## ADGRE5 Adhesion G protein-coupled receptor E5, Macaca mulatta

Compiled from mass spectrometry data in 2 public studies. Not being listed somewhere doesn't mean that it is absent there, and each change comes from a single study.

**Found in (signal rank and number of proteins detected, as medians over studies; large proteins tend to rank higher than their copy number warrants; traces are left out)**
  seminal plasma: #980 of 1600 (1 study)
  femoral vein: #2100 of 3300 (1 study)
  uterus: #2800 of 4800 (1 study)
  aortic arch: #3000 of 4800 (1 study)
  cecum: #4100 of 6500 (1 study)